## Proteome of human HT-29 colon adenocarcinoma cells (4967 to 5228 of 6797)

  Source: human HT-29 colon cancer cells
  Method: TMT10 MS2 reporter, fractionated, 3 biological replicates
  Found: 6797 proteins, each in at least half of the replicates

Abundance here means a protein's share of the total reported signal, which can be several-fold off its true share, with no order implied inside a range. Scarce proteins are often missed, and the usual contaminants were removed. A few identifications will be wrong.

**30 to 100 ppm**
ABHD17B; AFF1; CA13; CHD3; COL4A2; COQ8A; DCAF11; DUSP12; EEFSEC; ENGASE.
FOSB; GAA; H2BC13; IRF6; KAT14; LYSMD2; MRFAP1; MTIF3; NEMP1; NUFIP1.
PEF1; PHACTR2; PLD3; PPP1R35; PRKAB1; PTBP2; RASA4/RASA4B; RNASEH2C; SCAMP4; SH3BGRL2.
TSSC4; USP38; ZNF280D; ZNF581.

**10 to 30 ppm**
AAR2; ACTR1B; ADAP1; ADGRG1; AJUBA; ALKBH2; AMBRA1; AMOT; ANKRD27; ANTXR2; AP4B1.
ARF6; ARHGEF10L; ARL1; ARL6IP5; ARRDC1; ASF1A; ASS1; ATP1A3; ATRIP; ATXN7L3; AUTS2.
BDH1; BORCS5; BORCS7; BRAF; BRCC3; C1D; C1orf52; CAMKMT; CARS; CBLL1; CCDC85B.
CCPG1; CD320; CENPC; CEP78; CGGBP1; CHLSN; CHPF; CHPF2; CIAO2A; CIAO3; CLIC3.
CLIP2; COA1; COBL; COMMD8; COMTD1; COPS8; COQ3; COX5A; CPSF4; CRAT; CTSL.
DAD1; DCAF6; DCTD; DDB2; DMAC2; DNAAF2; DPH7; DYNLRB1/DYNLRB2; EEF1AKMT4/EEF1AKMT4-ECE2; ENY2; EPHB1.
ESRRA; EXD2; FBXO11; FBXO38; FKBPL; FLCN; FN3K; FOXK2; GATC; GEMIN6; GGCX.
GLE1; GNA12; GPRASP2; GRK6; GTF2A2; HAUS1; HAX1; HELB; HMG20B; HPF1; HPS3.
HPS5; ID1; IFIH1; IFT27; IFT88; IGSF8; INTS10; INTS2; JADE2; KDF1; KLF16.
KLHL12; LATS1; LCMT2; LIMD1; LIPE; LRRC8A; LRRC8E; MAN1A1; MAN2B1; MBP; MED13.
MELK; MGMT; MLYCD; MME; MMS19; MON1B; MPP7; MRPL22; MRPL34; MRPL35; MRPS6.
MTBP; MTERF4; MTF2; MYO7A; NCKIPSD; NDUFA13; NDUFB8; NEURL4; NHEJ1; NRGN; NT5DC2.
NUDT2; PCIF1; PCYOX1; PDPK1/PDPK2P; PEX11B; PHC2; PHF20; PKN3; POLR1F; POLR2D; POP4.
PPM1H; PRAG1; PRMT9; PRUNE1; PRXL2B; PTPN14; PYGO2; PYURF; QTRT1; RAB4B; RAPGEF1.
RCOR3; RELCH; REXO1; RFX1; RLF; RNASEH1; RNF41; RPUSD2; RTN1; RUNX1; RUSF1.
S100A14; SACS; SCPEP1; SEMA4D; SESTD1; SHPK; SLC30A1; SLC43A2; SLC7A5; SMCR8; SNX15.
SNX27; SREBF1; STX16; STX8; SULT1A4/SULT1A3/SULT1A1; SYNM; TAX1BP3; TEX2; TIGAR; TIMM29; TMBIM1.
TMED3; TMED5; TMEM245; TMEM38B; TMEM59; TNRC18; TNRC6A; TOM1L2; TRADD; TRAF6; TRAPPC10.
TRAPPC12; TRAPPC4; TRIM44; TRUB2; TSC1; TSTD1; TVP23B/TVP23C; UBE2E1; UBE2G1; UBE2J1; UNC13D.
USP13; USP42; VARS2; VEZT; VWA1; WDR59; WRAP53; YIPF5; YRDC; ZBTB24; ZC3HAV1L.
ZFYVE1; ZKSCAN1; ZNF146; ZNF384; ZNF428; ZNF503; ZNF618; ZWILCH.